**Toxoplasma gondii TGGT1_244250 Uncharacterized protein**

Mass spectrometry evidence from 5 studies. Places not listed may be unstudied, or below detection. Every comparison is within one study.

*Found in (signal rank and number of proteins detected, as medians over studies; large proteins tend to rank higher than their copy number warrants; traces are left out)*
tachyzoites [rank 590 of 4400 (3 studies, 380 to 770)]
cultured cells [rank 650 of 2600 (1 study)]

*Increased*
cultured human cells; Toxoplasma gondii infection vs uninfected: quantified only in infected (n=6)